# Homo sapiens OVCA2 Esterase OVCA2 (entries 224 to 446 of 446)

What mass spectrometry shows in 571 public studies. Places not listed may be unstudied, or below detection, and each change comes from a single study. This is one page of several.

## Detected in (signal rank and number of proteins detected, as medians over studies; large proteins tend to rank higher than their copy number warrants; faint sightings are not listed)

  colon — #3100 of 5800 (2 studies, 2400 to 3800)
  MRC-5 cells — #3100 of 5900 (1 study)
  mature monocyte-derived dendritic cells (Homo sapiens with human herpesvirus 1) — #2500 of 3800 (1 study)
  SK-HEP-1 cells — #2500 of 3600 (1 study)
  CD4+ T cells — #3600 of 7700 (2 studies, 1900 to 5300)
  monocytes — #2500 of 3900 (1 study)
  RKO cells — #3100 of 5600 (4 studies, 2300 to 4100)
  pluripotent stem cells — #3100 of 5600 (1 study)
  blood neutrophils — #2700 of 4100 (5 studies, 2200 to 3500)
  rectal cancer — #2600 of 4000 (1 study)
  MOLM-13 cells — #3600 of 7600 (2 studies, 2900 to 4400)
  colorectal tumor — #3800 of 8000 (2 studies, 3400 to 4100)
  bone marrow plasma cells — #2600 of 3900 (1 study)
  HPNE cells — #2900 of 4900 (1 study)
  iPSC-derived endothelial cells — #3400 of 6700 (1 study)
  HAP1 cells — #3500 of 7100 (7 studies, 2400 to 5900)
  SNU-C5 cells (Homo sapiens with Escherichia coli) — #4000 of 9100 (1 study)
  SW1990 cells — #3500 of 7000 (1 study)
  BT-474 cells — #3300 of 6100 (3 studies, 2000 to 4600)
  patient-derived tumoroids — #3500 of 6600 (1 study)
  Huh7 cells (Homo sapiens with Severe acute respiratory syndrome coronavirus 2) — #2800 of 4200 (1 study)
  mesenchymal stem cells — #3700 of 7500 (1 study)
  heart — #2800 of 4200 (1 study)
  blood platelets — #2800 of 4100 (1 study)
  CaOV3 cells — #3100 of 5000 (1 study)
  urothelial cells (Homo sapiens with BK polyomavirus) — #3800 of 7500 (1 study)
  MUTZ-3 cells — #2800 of 4200 (1 study)
  liver metastasis — #3600 of 7000 (1 study)
  foreskin fibroblasts — #3000 of 4800 (1 study)
  SNU-C5 cells — #3900 of 8000 (1 study)
  HUVEC-CS cells — #3400 of 5900 (1 study)
  colon mucosa — #3100 of 4900 (1 study)
  LGG275 astrocytoma cells — #3200 of 5300 (1 study)
  CD4+ CAR-T cells — #3100 of 5100 (1 study)
  Huh7 cells — #3900 of 7800 (6 studies, 3300 to 4400)
  KURAMOCHI cells — #3100 of 5100 (1 study)
  AC16 cells (Homo sapiens with Severe acute respiratory syndrome coronavirus 2) — #2900 of 4400 (1 study)
  QBI-293 cells — #3700 of 7000 (1 study)
  urothelial cells — #3800 of 7500 (1 study)
  neural stem cells — #4100 of 8400 (2 studies, 3900 to 4200)
  22Rv1 cells — #3200 of 5100 (5 studies, 1600 to 3400)
  Ewing sarcoma xenograft tumors (Homo sapiens with Mus musculus) — #3300 of 5600 (1 study)
  lung — #4500 of 9800 (2 studies, 4200 to 4700)
  hepatocytes — #3000 of 4500 (3 studies, 2300 to 3400)
  CA1 region of hippocampus — #3300 of 5300 (1 study)
  ML-2 cells — #3500 of 5800 (1 study)
  GP2d cells — #3700 of 6700 (1 study)
  AC16 cells — #3700 of 6500 (2 studies, 3000 to 4400)
  Merkel cell carcinoma xenograft tumor (Homo sapiens with Mus musculus) — #4800 of 11000 (1 study)
  iPSC-derived neurons — #4100 of 8100 (3 studies, 3900 to 4300)
  articular chondrocytes — #3900 of 7200 (1 study)
  OCI-Ly1 cells — #4100 of 7900 (1 study)
  tumor pericytes — #3500 of 5600 (1 study)
  iPSC-derived myoblasts — #3500 of 5700 (1 study)
  T24 cells — #4100 of 7700 (2 studies, 3500 to 4700)
  tumor — #3700 of 6200 (1 study)
  A-498 cells — #3400 of 5300 (2 studies, 2200 to 4600)
  AMO-1 cells — #3400 of 5300 (1 study)
  hepatic stellate cells — #3700 of 6400 (1 study)
  left ventricle — #3500 of 5600 (4 studies, 3000 to 3600)
  right atrium — #3400 of 5200 (2 studies, 3300 to 3500)
  kidney cortex — #3700 of 6200 (1 study)
  THP-1 macrophages — #3500 of 5500 (4 studies, 2200 to 4800)
  K562 cells — #4000 of 7100 (6 studies, 2000 to 4500)
  NCI-H1975 cells — #4200 of 7900 (1 study)
  OECM-1 cells — #3900 of 6700 (1 study)
  ovarian tumor — #4100 of 7300 (3 studies, 3600 to 4900)
  MDA-MB-468 cells — #3900 of 6700 (3 studies, 2400 to 5500)
  left atrium — #3500 of 5300 (1 study)
  blastocyst — #3600 of 5800 (1 study)
  SK-MEL-147 cells — #4300 of 8000 (1 study)
  Burkitt lymphoma tumor — #3300 of 4900 (1 study)
  thoracic aorta — #4000 of 6800 (1 study)
  medulloblastoma — #4100 of 7200 (1 study)
  SKM-1 cells — #3700 of 6000 (1 study)
  induced neurons — #4500 of 8700 (2 studies, 3100 to 5900)
  OV231 cells — #4100 of 7200 (1 study)
  DKFZ-BT66 cells — #3600 of 5700 (1 study)
  T-REx-293 cells — #4100 of 7100 (2 studies, 3000 to 5100)
  myotubes — #3300 of 4800 (1 study)
  MCF10A cells — #4100 of 7300 (4 studies, 3900 to 4200)
  KM12 cells — #4000 of 6700 (1 study)
  A431 cells — #4300 of 8000 (2 studies, 3700 to 5000)
  MIA PaCa-2 cells — #3800 of 6100 (8 studies, middle half 2800 to 3900)
  RS4;11 cells — #3700 of 5800 (1 study)
  renal proximal tubular epithelial cells — #4200 of 7500 (1 study)
  PL-21 cells — #3700 of 5700 (1 study)
  renal proximal tubular epithelial cells (Homo sapiens with BK polyomavirus) — #4200 of 7500 (1 study)
  PEO1 cells — #3900 of 6300 (1 study)
  breast — #4200 of 7300 (1 study)
  HT-29 cells — #4700 of 9100 (3 studies, 4700 to 5200)
  liver — #3500 of 5100 (5 studies, 2900 to 3800)
  H460 cells — #4000 of 6500 (1 study)
  OE33 cells — #3700 of 5500 (1 study)
  CD8+ CAR-T cells — #4000 of 6400 (1 study)
  EA.hy926 cells — #4400 of 7900 (2 studies, 3100 to 5700)
  esophagus — #3800 of 6000 (1 study)
  UT-7 cells — #3800 of 5900 (1 study)
  K029A cells — #4000 of 6600 (1 study)
  Mono-Mac-6 cells — #3900 of 6000 (1 study)
  Hs 578T cells — #3700 of 5500 (1 study)
  A549 cells (Homo sapiens with Simian adenovirus Y25 with Severe acute respiratory syndrome coronavirus 2) — #4000 of 6400 (1 study)
  EOL-1 cells — #3900 of 5900 (1 study)
  kidney tubulointerstitium — #4200 of 6800 (1 study)
  SK-N-BE(2) cells (Homo sapiens with Human alphaherpesvirus 3) — #3800 of 5600 (1 study)
  HPAC cells — #4000 of 6100 (1 study)
  HFFF-TERT fibroblasts (Homo sapiens with Vaccinia virus) — #4200 of 6900 (2 studies, 2900 to 5600)
  MEG-01 cells — #4400 of 7300 (2 studies, 4300 to 4400)
  head and neck squamous cell carcinoma tumor — #4900 of 9200 (1 study)
  SaOS-2 cells — #4300 of 7000 (1 study)
  SW620 cells — #4400 of 7200 (2 studies, 3900 to 4800)
  NB1 cells — #4700 of 8300 (2 studies, 3800 to 5600)
  DKFZ-BT40 cells — #3900 of 5600 (1 study)
  mesangial cells — #4300 of 6800 (1 study)
  HFFF-TERT fibroblasts — #4300 of 6900 (2 studies, 3000 to 5600)
  MOLT-4 cells — #4100 of 6100 (1 study)
  NCI-H929 cells — #4800 of 8500 (1 study)
  U2OS cells — #4500 of 7400 (9 studies, middle half 4200 to 5300)
  RCC4 cells — #4200 of 6300 (1 study)
  colon cancer cells — #4100 of 6100 (1 study)
  KG-1a cells — #4100 of 6000 (1 study)
  HT-1080 cells — #4800 of 8200 (3 studies, 2100 to 5000)
  NB4 cells — #4100 of 6000 (1 study)
  COR-L24 cells — #4900 of 8500 (1 study)
  fibroblasts — #4100 of 6000 (2 studies, 3200 to 5000)
  NCI-H1568 cells — #4500 of 7200 (1 study)
  SNU-423 cells — #4300 of 6600 (1 study)
  retinal pigment epithelium — #4500 of 7100 (1 study)
  MEL202 R625G-DEG cells — #4800 of 7900 (1 study)
  JJN-3 cells — #4900 of 8400 (1 study)
  LS1034 cells — #4800 of 7900 (1 study)
  cultured breast cell line — #4500 of 6900 (1 study)
  HEK293 Flp-In cells — #5000 of 8400 (1 study)
  HFFF-TERT fibroblasts (Homo sapiens with Human betaherpesvirus 5) — #4800 of 7800 (1 study)
  iPSC-derived midbrain progenitor cells — #4400 of 6700 (1 study)
  SK-N-BE(2) cells — #4500 of 6800 (2 studies, 3900 to 5100)
  BE(2)-C cells — #4700 of 7400 (1 study)
  Hep3B2.1-7 cells — #4500 of 6600 (1 study)
  cerebral organoids — #4900 of 7700 (2 studies, 4800 to 5100)
  kidney tubular epithelial cells — #5400 of 9200 (1 study)
  N/TERT-1 keratinocytes — #4700 of 6900 (1 study)
  THP-1 macrophages (Homo sapiens with Vaccinia virus) — #4800 of 7200 (1 study)
  iPSC-derived cardiac cells — #4800 of 6800 (1 study)
  pancreatic neuroendocrine neoplasm — #4800 of 7000 (1 study)
  MD55A3 cells — #5200 of 7700 (1 study)
  neural progenitor cells — #5100 of 7300 (3 studies, 3900 to 5100)
  fibroblasts (Homo sapiens with Murine respirovirus) — #5100 of 7300 (1 study)
  SU.86.86 cells — #5300 of 7900 (1 study)
  valve interstitial cells — #5200 of 7600 (1 study)
  TT cells — #5400 of 8100 (1 study)
  PSN1 cells — #5700 of 8900 (1 study)
  glioma stem cells — #5600 of 8500 (2 studies, 4900 to 6300)
  embryoid bodies — #6100 of 8900 (1 study)

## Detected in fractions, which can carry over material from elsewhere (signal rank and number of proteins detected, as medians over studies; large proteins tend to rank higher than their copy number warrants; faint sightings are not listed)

  IMR-90 cells, soluble fraction — #1600 of 7100 (1 study)

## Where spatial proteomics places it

  mitochondrion — MRC-5 cells, HEK293 cells
  cytosol — SGBS adipocytes, A549 cells
  cytosol, including cytoskeleton — HCC827 cells

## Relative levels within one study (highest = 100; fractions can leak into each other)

  OCI-AML5 cells 100, MV4-11 cells 96, OCI-AML2 cells 96, OCI-AML3 cells 94, down to HL-60 cells 13
  TALL-104 cells 100, A3 cells 64, CCRF-SB cells 59, COG-LL-356h cells 57, down to NALL-1 cells 31
  HUVEC 100, iPSC-derived endothelial cells 89, induced pluripotent stem cells 17
  HuH-1 cells 100, HLF cells 74, Hep3B cells 71, HLE cells 64, down to SNU-182 cells 16
  MCF7 cells 100, NCI-H1975 cells 70, NCI-H2030 cells 68, LPS141 cells 66, down to Jurkat cells 20
  AsPC-1 cells 100, SW1990 cells 74, PANC-1 cells 63, MIA PaCa-2 cells 53, down to Panc 10.05 cells 28
  LNCaP cells 100, A549 cells 91, GAMG cells 72, HepG2 cells 42, down to K562 cells 7
  HuH-1 cells 100, HLF cells 73, Hep3B cells 71, HLE cells 64, down to SNU-182 cells 16
  fractions of MDA-MB-231 cells: large extracellular vesicles 100, motile vesicles 59, small extracellular vesicles 49, blebbisomes 41

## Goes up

  PeS-9 (4 µM, 48 h) vs DMSO vehicle — human 22Rv1 prostate cancer cells — 1.7× (n=3)
  triple-negative breast tumor vs matched adjacent non-tumor tissue — surgically resected breast tissue from patients with triple-negative breast cancer — 1.6× (n=9)
  development group (neonates and infants) vs children and adults — brain microvessels isolated from post-mortem human cortex — 7.5× (n=10)
  embryoid body differentiation vs undifferentiated stem cells — embryoid bodies differentiated from human HS980 embryonic stem cells vs human HS980 embryonic stem cells — 1.9× (n=3)
  neoplastic parenchyma vs histologically healthy acinar parenchyma — microdissected parenchymal regions of pancreas from pancreatic ductal adenocarcinoma patients — 1.5× (n=9)
  FLAG-UPF3A overexpression vs wild type — human HEK293 cells — quantified only in UPF3A overexpression (n=4)
  ATPAF1, ATPAF2 and FMC1 triple knockout vs wild type — mitoplasts from human HEK293 cells — 1.6× (n=2)
  MG132 vs DMSO in cysteine-free medium — human HEK293T cells — 1.7× (n=4)
  narciclasine (24 h) vs DMSO — human HMC3 microglial cells — 1.9× (n=3)
  miR-940 overexpression vs control pre-miR transfection — human HT-1080 fibrosarcoma cells — 1.8× (n=4)
  Inflachromene (5 days) vs untreated — proliferative early-passage human IMR90 lung fibroblasts — 3.2× (n=3)
  lesional vs non-lesional skin of psoriasis patients — laser-microdissected inner epidermis (excluding stratum corneum) of human skin biopsies — 1.8× (n=8)
  day 60 vs day 5 of maturation, cTnC D65A mutant — human iPSC-derived cardiomyocytes — 2.6× (n=3)
  iPSC-derived endothelial cells (day 21) vs undifferentiated iPSCs — human iPSC-derived endothelial cells vs human induced pluripotent stem cells — 5.2× (n=3)
  day 17 of differentiation vs day 0 — human induced pluripotent stem cells differentiated into keratinocytes in culture — 2.7× (n=5)
  day 17 of differentiation vs day 0 iPSCs — human Ff-I01 iPSCs differentiated into hepatocyte-like cells in 2D culture — 2.2× (n=2)
  day 21 of differentiation vs day 0 iPSCs — human Ff-I01 iPSCs differentiated into hepatocyte-like cells in 2D culture — 2.5× (n=3)
  chronic BRAF-inhibitor resistant vs parental, both DMSO-treated — human K029A melanoma cells — 1.4× (n=3)
  lymphocyte-rich hepatocellular carcinoma vs adjacent normal tissue — formalin-fixed paraffin-embedded liver tissue from patients with hepatocellular carcinoma — 4.6× (n=13)
  LNCaP prostate cancer cells vs benign RWPE-1 cells, both in MEM — human LNCaP prostate cancer cells vs human RWPE-1 benign prostate epithelial cells — 1.6× (n=3)
  STARD7 shRNA knockdown vs control shRNA — human MCF7 breast cancer cells — 1.5× (n=3)
  radioresistant vs parental (radiosensitive) — human MDA-MB-231 triple-negative breast cancer cells — 1.5× (n=3)
  IFN-γ (48 h) vs no IFN-γ, both with negative control siRNA — human NCI-H1944 lung adenocarcinoma cells — 1.5× (n=3)
  day 59 duct-like organoids vs day 13 pancreatic progenitors — pancreatic cells differentiated in vitro from human embryonic stem cell line HUES8 — 1.6× (n=3)
  5 uM brequinar (7 days) vs DMSO — human PaTu-8902 pancreatic cancer cells — 1.4× (n=3)
  2 days after wounding vs 1 day after wounding — full-thickness skin biopsies from leg wounds of healthy older adults — 1.5× (n=14)
  7 days after wounding vs 1 day after wounding — full-thickness skin biopsies from leg wounds of healthy older adults — 1.6× (n=14)
  VZV infection (48 h) vs uninfected — human SK-N-BE2 neuroblastoma cells — 1.7× (n=12)
  PMA-differentiated M0 macrophages vs undifferentiated THP-1 monocytes — PMA-differentiated human THP-1 macrophages vs human THP-1 cells — 1.6× (n=3)

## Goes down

  cortical organoids (IDMA medium) vs undifferentiated iPSCs — 10-week cortical organoids differentiated from human induced pluripotent stem cells vs human induced pluripotent stem cells (UCLiOO017-A-1 line) — 4.9× (n=3)
  5 µM FRB44 vs untreated — patient-derived GNS166 glioma stem cells cultured as adherent neural stem cell cultures — 1.6× (n=4)
  NDUFB10 knockout vs wild type — human HEK293T cells — 1.5× (n=3)
  Ngn2-induced neurons (18 days) vs hiPSCs — human hiPSC-derived Ngn2-induced neurons vs human hiPSCs — 2.9× (n=2)
  day 4 vs day 0 of neuronal differentiation — H9 human embryonic stem cells differentiating into induced neurons by NGN2 induction — 1.3× (n=2)
  day 6 vs day 0 of neuronal differentiation — H9 human embryonic stem cells differentiating into induced neurons by NGN2 induction — 1.6× (n=2)
  day 12 vs day 0 of neuronal differentiation — H9 human embryonic stem cells differentiating into induced neurons by NGN2 induction — 1.5× (n=2)
  day 7 of neuronal induction vs undifferentiated iPSCs — human iPSC-derived cells carrying doxycycline-inducible NGN2, cultured feeder-free — 1.6× (n=3)
  day 14 of neuronal induction vs undifferentiated iPSCs — human iPSC-derived cells carrying doxycycline-inducible NGN2, cultured feeder-free — 1.6× (n=3)
  iPSC 201B7 vs parental dermal fibroblasts — human induced pluripotent stem cells 201B7 vs human dermal fibroblasts HDF1388 in culture — 2.2× (n=3)
  day 7 of neuronal differentiation vs undifferentiated iPSCs — human KOLF2.1J iPSCs differentiated into neurons in culture — 2.1× (n=5)
  A-83-01 vs no inhibitor, both with TGFb — human LX2 hepatic stellate cells — 1.9× (n=3)
  co-culture with neural progenitor cells vs spheroids alone — human MCF-7 breast cancer cells FACS-sorted from 3D spheroids — 1.3× (n=4)
  tamoxifen-resistant (TAMR) vs parental, both serum-starved and unstimulated — human MCF7 breast cancer cells — 1.7× (n=3)
  tamoxifen-resistant (TAMR) cells with 4-hydroxytamoxifen vs parental cells in normal medium — human MCF7 breast cancer cells — 1.7× (n=3)
  long-term estrogen deprivation vs parental regular medium — human MCF7 breast cancer cells — 1.5× (n=3)
  palbociclib (7 days) vs DMSO — serum-free culture medium of human MDA-MB-231 breast cancer cells — 1.4× (n=3)
  10 µM TBBPA vs DMSO (8 days) — in vitro differentiated human SGBS adipocytes — 2.4× (n=4)
  500 nM decitabine vs untreated — human SKOV3-IP1 ovarian cancer cells — quantified only in control (n=3)
  TNF plus cycloheximide (24 h) vs before treatment — culture supernatant of human THP-1 cells — 2.8× (n=4)
  temozolomide for 6 days vs untreated — human U251 glioblastoma cells under continuous temozolomide treatment — 2.5× (n=5)

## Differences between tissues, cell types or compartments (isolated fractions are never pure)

  nucleus vs cytosol, resting cells — Homo sapiens CD4+ T cells — 2.5× lower (n=3)
  membrane/organelle fraction vs cytosol, resting cells — Homo sapiens CD4+ T cells — 1.4× lower (n=3)
  FOXJ1-positive vs FOXJ1-negative epithelium — laser-microdissected epithelial cells from human fallopian tube lesions and high-grade serous carcinoma — 2× lower (n=25)
  nuclear fraction vs cytoplasmic fraction — Homo sapiens HEK293F cells — 2.8× lower (n=4)
  HepG2 cells vs PH5CH hepatocytes — Homo sapiens — 1.6× lower (n=3)
  HUVECs vs iPSCs — Homo sapiens — 5.3× higher (n=3)
  nucleus vs cytosol — human neural stem cells — 1.9× lower (n=4)